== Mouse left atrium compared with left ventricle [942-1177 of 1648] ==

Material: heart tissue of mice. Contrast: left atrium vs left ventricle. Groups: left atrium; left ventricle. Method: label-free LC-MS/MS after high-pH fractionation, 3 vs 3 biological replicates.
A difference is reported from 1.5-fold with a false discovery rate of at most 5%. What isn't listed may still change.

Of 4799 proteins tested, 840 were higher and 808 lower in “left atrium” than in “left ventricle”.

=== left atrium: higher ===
gene_name,protein,fold_change
Rprd1b,Regulation of nuclear pre-mRNA domain-containing protein 1B,2×
Cpn1,Carboxypeptidase N catalytic chain,2×
Jam3,Junctional adhesion molecule C,2×
Txndc12,Thioredoxin domain-containing protein 12,2×
Mcu,"Calcium uniporter protein, mitochondrial",2×
Man2b1,Lysosomal alpha-mannosidase,2×
Sec24b,"Sec24 related gene family, member B (S. cerevisiae)",2×
Eif3l,Eukaryotic translation initiation factor 3 subunit L,2×
Antxr2,Anthrax toxin receptor 2,2×
F13a1,Coagulation factor XIII A chain,2×
Dab2,"disabled 2, mitogen-responsive phosphoprotein",2×
Mms19,MMS19 nucleotide excision repair protein homolog,2×
Tppp,Tubulin polymerization-promoting protein,2×
Atp11a,Phospholipid-transporting ATPase IH,2×
Myadm,Myeloid-associated differentiation marker,2×
Arrb1,Beta-arrestin-1,2×
Rab1a,Ras-related protein Rab-1A,2×
Gusb,Beta-glucuronidase,2×
Cfdp1,Craniofacial development protein 1,2×
Bles03,UPF0696 protein C11orf68 homolog,2×
Ca2,Carbonic anhydrase 2,2×
Emc4,ER membrane protein complex subunit 4,2×
Nudt3,Diphosphoinositol polyphosphate phosphohydrolase 1,2×
Egfr,Epidermal growth factor receptor,2×
Calm1,calmodulin 1,2×
Mtch1,Mitochondrial carrier homolog 1,2×
Capn1,Calpain-1 catalytic subunit,2×
Mtch2,Mitochondrial carrier homolog 2,2×
Ppp1cc,Serine/threonine-protein phosphatase PP1-gamma catalytic subunit,2×
Bsdc1,BSD domain-containing protein 1,2×
Ces1b,carboxylesterase 1B,2×
Kank1,KN motif and ankyrin repeat domains 1,2×
Ano6,Anoctamin-6,2×
Ltbp4,Latent-transforming growth factor beta-binding protein 4,2×
Smu1,WD40 repeat-containing protein SMU1,2×
Agpat1,"1-acylglycerol-3-phosphate O-acyltransferase 1 (lysophosphatidic acid acyltransferase, alpha)",2×
Flot1,Flotillin-1,2×
Ipo5,Importin-5,2×
Son,Protein SON,2×
Prob1,proline rich basic protein 1,2×
Hspbp1,Hsp70-binding protein 1,2×
Lamp2,Lysosome-associated membrane glycoprotein 2,2×
Sgca,Alpha-sarcoglycan,2×
Nbas,neuroblastoma amplified sequence,1.9×
C4b,Complement C4-B,1.9×
Rbm39,RNA-binding protein 39,1.9×
Rap1gds1,Rap1 GTPase-GDP dissociation stimulator 1,1.9×
Cyrib,CYFIP-related Rac1 interactor B,1.9×
Serpina3m,Serine protease inhibitor A3M,1.9×
Cdc16,Cell division cycle protein 16 homolog,1.9×
Gtpbp6,GTP binding protein 6 (putative),1.9×
Selenbp1,Methanethiol oxidase,1.9×
Gm45753,"kallikrein B, plasma 1",1.9×
Add1,Alpha-adducin,1.9×
Gclm,Glutamate--cysteine ligase regulatory subunit,1.9×
Tmcc3,Transmembrane and coiled-coil domain protein 3,1.9×
Dcn,Decorin,1.9×
Arpc4,Actin-related protein 2/3 complex subunit 4,1.9×
Sec22b,Vesicle-trafficking protein SEC22b,1.9×
Abca9,ATP-binding cassette sub-family A member 9,1.9×
Sec24d,"Sec24 related gene family, member D (S. cerevisiae)",1.9×
Cd47,Leukocyte surface antigen CD47,1.9×
Eftud2,elongation factor Tu GTP binding domain containing 2,1.9×
Pepd,Xaa-Pro dipeptidase,1.9×
Ece1,Endothelin-converting enzyme 1,1.9×
Zbtb8os,zinc finger and BTB domain containing 8 opposite strand,1.9×
Gm20547,predicted gene 20547,1.9×
Golgb1,"golgi autoantigen, golgin subfamily b, macrogolgin 1",1.9×
Lyn,Tyrosine-protein kinase Lyn,1.9×
Stat3,Signal transducer and activator of transcription 3,1.9×
Lancl2,LanC-like protein 2,1.9×
Cnpy3,Protein canopy homolog 3,1.9×
Flot2,Flotillin-2,1.9×
Lum,Lumican,1.9×
Uap1l1,UDP-N-acetylhexosamine pyrophosphorylase-like protein 1,1.9×
Atp6v1c1,V-type proton ATPase subunit C 1,1.9×
Tmx3,Protein disulfide-isomerase TMX3,1.9×
Ykt6,Synaptobrevin homolog YKT6,1.9×
Vat1,Synaptic vesicle membrane protein VAT-1 homolog,1.9×
Atf7ip,Activating transcription factor 7-interacting protein 1,1.9×
Mug1,Murinoglobulin-1,1.9×
Uckl1,Uridine-cytidine kinase-like 1,1.9×
Gatd1,Glutamine amidotransferase-like class 1 domain-containing protein 1,1.9×
Sec13,Protein SEC13 homolog,1.9×
Zc3h4,zinc finger CCCH-type containing 4,1.9×
Sec23a,Protein transport protein Sec23A,1.9×
Smndc1,Survival of motor neuron-related-splicing factor 30,1.9×
Lamp1,Lysosome-associated membrane glycoprotein 1,1.9×
Src,Proto-oncogene tyrosine-protein kinase Src,1.9×
Vcam1,vascular cell adhesion molecule 1,1.9×
Cd2ap,CD2-associated protein,1.9×
Slc27a4,Long-chain fatty acid transport protein 4,1.9×
Cad,Multifunctional protein CAD,1.9×
Carhsp1,Calcium-regulated heat stable protein 1,1.9×
Sun2,SUN domain-containing protein 2,1.9×
Ap3d1,AP-3 complex subunit delta-1,1.9×
Scfd1,Sec1 family domain-containing protein 1,1.9×
Scarb2,Lysosome membrane protein 2,1.9×
Epdr1,Mammalian ependymin-related protein 1,1.8×
Pgam5,"Serine/threonine-protein phosphatase PGAM5, mitochondrial",1.8×
Erp44,Endoplasmic reticulum resident protein 44,1.8×
Ppp2r3a,"protein phosphatase 2, regulatory subunit B, alpha",1.8×
Tns3,Tensin-3,1.8×
Psmd1,26S proteasome non-ATPase regulatory subunit 1,1.8×
Vac14,Protein VAC14 homolog,1.8×
Ccdc127,Coiled-coil domain-containing protein 127,1.8×
Rps6ka3,Ribosomal protein S6 kinase alpha-3,1.8×
Cutc,Copper homeostasis protein cutC homolog,1.8×
Pzp,pregnancy zone protein,1.8×
Spon1,Spondin-1,1.8×
Ogfod3,2-oxoglutarate and iron-dependent oxygenase domain-containing protein 3,1.8×
Cul5,cullin 5,1.8×
Galnt1,Polypeptide N-acetylgalactosaminyltransferase 1,1.8×
Prkg1,cGMP-dependent protein kinase 1,1.8×
Nfia,Nuclear factor 1 A-type,1.8×
Nwd2,NACHT and WD repeat domain-containing protein 2,1.8×
Cul4a,Cullin-4A,1.8×
Nup205,nucleoporin 205,1.8×

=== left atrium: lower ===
gene,protein_name,fold_change
Eno3,Beta-enolase,2×
Nol3,Nucleolar protein 3,2×
Raph1,Ras association (RalGDS/AF-6) and pleckstrin homology domains 1,2×
Cbfb,Core-binding factor subunit beta,2×
Hax1,HCLS1-associated protein X-1,2×
Metap1d,"Methionine aminopeptidase 1D, mitochondrial",2×
Cox19,Cytochrome c oxidase assembly protein COX19,2×
Rps25,Small ribosomal subunit protein eS25,2×
Gng11,Guanine nucleotide-binding protein G(I)/G(S)/G(O) subunit gamma-11,2×
Alkbh7,"Alpha-ketoglutarate-dependent dioxygenase alkB homolog 7, mitochondrial",2×
Pex11b,Peroxisomal membrane protein 11B,2×
Rps27a,Ubiquitin-ribosomal protein eS31 fusion protein,2×
Dhdh,"Trans-1,2-dihydrobenzene-1,2-diol dehydrogenase",2×
Myom1,Myomesin-1,2×
Guk1,Guanylate kinase,2×
Rps4x,Small ribosomal subunit protein eS4,2×
Mrps24,Small ribosomal subunit protein uS3m,2×
Galt,galactose-1-phosphate uridyl transferase,2×
Wars2,"Tryptophan--tRNA ligase, mitochondrial",2×
Mrps17,Small ribosomal subunit protein uS17m,2×
Lama5,Laminin subunit alpha-5,1.9×
Fh,"Fumarate hydratase, mitochondrial",1.9×
Grsf1,G-rich sequence factor 1,1.9×
Dek,Protein DEK,1.9×
Mustn1,Musculoskeletal embryonic nuclear protein 1,1.9×
Rpl15,Large ribosomal subunit protein eL15,1.9×
Timm44,Mitochondrial import inner membrane translocase subunit TIM44,1.9×
Sod1,Superoxide dismutase [Cu-Zn],1.9×
Cox6b1,Cytochrome c oxidase subunit 6B1,1.9×
Prdx6,peroxiredoxin 6,1.9×
Dusp23,Dual specificity protein phosphatase 23,1.9×
Lonp1,"Lon protease homolog, mitochondrial",1.9×
Sirpa,Tyrosine-protein phosphatase non-receptor type substrate 1,1.9×
Cd93,Complement component C1q receptor,1.9×
Prmt7,Protein arginine N-methyltransferase 7,1.9×
Nup133,Nuclear pore complex protein Nup133,1.9×
Use1,Vesicle transport protein USE1,1.9×
Gm3839,predicted pseudogene 3839,1.9×
Prkra,Interferon-inducible double-stranded RNA-dependent protein kinase activator A,1.9×
Vezf1,vascular endothelial zinc finger 1,1.9×
Aco2,"Aconitate hydratase, mitochondrial",1.9×
Oxsm,"3-oxoacyl-[acyl-carrier-protein] synthase, mitochondrial",1.9×
Ywhag,14-3-3 protein gamma,1.9×
Rpl27,Large ribosomal subunit protein eL27,1.9×
Lims2,LIM and senescent cell antigen-like-containing domain protein 2,1.9×
Bloc1s2,Biogenesis of lysosome-related organelles complex 1 subunit 2,1.9×
Pdk4,"[Pyruvate dehydrogenase (acetyl-transferring)] kinase isozyme 4, mitochondrial",1.9×
Uqcrb,ubiquinol-cytochrome c reductase binding protein,1.9×
Idh3a,"Isocitrate dehydrogenase [NAD] subunit alpha, mitochondrial",1.9×
Rpl10/Rpl10l,Large ribosomal subunit protein uL16,1.9×
Got2,"Aspartate aminotransferase, mitochondrial",1.9×
Mrpl39,Large ribosomal subunit protein mL39,1.9×
Rtn4ip1,reticulon 4 interacting protein 1,1.9×
Trmu,Mitochondrial tRNA-specific 2-thiouridylase 1,1.9×
Mrps30,Large ribosomal subunit protein mL65,1.9×
Setd7,Histone-lysine N-methyltransferase SETD7,1.9×
Pcx,pyruvate carboxylase,1.9×
Mrpl10,Large ribosomal subunit protein uL10m,1.9×
Cox5b,cytochrome c oxidase subunit Vb,1.9×
Pgam2,Phosphoglycerate mutase 2,1.9×
Dap3,death associated protein 3,1.9×
Dynlrb1,Dynein light chain roadblock-type 1,1.9×
Tuba8,Tubulin alpha-8 chain,1.9×
Rxrg/Rxra,Retinoic acid receptor RXR-gamma,1.9×
Mmut,"Methylmalonyl-CoA mutase, mitochondrial",1.9×
Ttr,Transthyretin,1.9×
Ppp1r11,"protein phosphatase 1, regulatory (inhibitor) subunit 11",1.9×
Osbpl1a,Oxysterol-binding protein-related protein 1,1.9×
Dcaf6,DDB1- and CUL4-associated factor 6,1.9×
Arid1a,AT rich interactive domain 1A (SWI-like),1.9×
Cacna1c,"calcium channel, voltage-dependent, L type, alpha 1C subunit",1.9×
Mrpl18,Large ribosomal subunit protein uL18m,1.9×
Uqcrh,"Cytochrome b-c1 complex subunit 6, mitochondrial",1.9×
Sub1,Activated RNA polymerase II transcriptional coactivator p15,1.9×
Mrpl1,mitochondrial ribosomal protein L1,1.9×
Bsg,Basigin,1.9×
Dctpp1,dCTP pyrophosphatase 1,1.9×
Rdh13,Retinol dehydrogenase 13,1.9×
Pccb,"Propionyl-CoA carboxylase beta chain, mitochondrial",1.9×
Rps6,Small ribosomal subunit protein eS6,1.9×
Coasy,Bifunctional coenzyme A synthase,1.9×
Alpk2,Alpha-protein kinase 2,1.9×
Letm1,Mitochondrial proton/calcium exchanger protein,1.9×
Gcdh,glutaryl-Coenzyme A dehydrogenase,1.9×
Opa3,Optic atrophy 3 protein homolog,1.9×
Rps6kb2,Ribosomal protein S6 kinase beta-2,1.9×
Cs,"Citrate synthase, mitochondrial",1.9×
Lsm4,"LSM4 homolog, U6 small nuclear RNA associated (S. cerevisiae)",1.9×
Trdn,Triadin,1.9×
Sntb1,Beta-1-syntrophin,1.9×
Ifitm3,Interferon-induced transmembrane protein 3,1.9×
Mdh2,"Malate dehydrogenase, mitochondrial",1.9×
Tars2,"Threonine--tRNA ligase, mitochondrial",1.9×
Gfer,FAD-linked sulfhydryl oxidase ALR,1.9×
Cnbp,CCHC-type zinc finger nucleic acid binding protein,1.9×
Akr1e2,"1,5-anhydro-D-fructose reductase",1.8×
Hspd1,"60 kDa heat shock protein, mitochondrial",1.8×
Tsfm,"Elongation factor Ts, mitochondrial",1.8×
Msn,Moesin,1.8×
Rps7,Small ribosomal subunit protein eS7,1.8×
Sms,Spermine synthase,1.8×
Vbp1,Prefoldin subunit 3,1.8×
Nfu1,NFU1 iron-sulfur cluster scaffold homolog (S. cerevisiae),1.8×
Mcat,"Malonyl-CoA-acyl carrier protein transacylase, mitochondrial",1.8×
Acad12,"acyl-Coenzyme A dehydrogenase family, member 12",1.8×
Serf2/Serf1,Small EDRK-rich factor 2,1.8×
Nova2,neuro-oncological ventral antigen 2,1.8×
Slc9a3r2,"solute carrier family 9 (sodium/hydrogen exchanger), member 3 regulator 2",1.8×
Atp5f1e,"ATP synthase F(1) complex subunit epsilon, mitochondrial",1.8×
Mtif2,"Translation initiation factor IF-2, mitochondrial",1.8×
Ndufa5,NADH dehydrogenase [ubiquinone] 1 alpha subcomplex subunit 5,1.8×
Acadvl,"Very long-chain specific acyl-CoA dehydrogenase, mitochondrial",1.8×
Coq9,"Ubiquinone biosynthesis protein COQ9, mitochondrial",1.8×
Nubp2,Cytosolic Fe-S cluster assembly factor NUBP2,1.8×
Mrps7,Small ribosomal subunit protein uS7m,1.8×
Rpl18,ribosomal protein L18,1.8×
Nebl,Nebulette,1.8×
Sdhc,"Succinate dehydrogenase cytochrome b560 subunit, mitochondrial",1.8×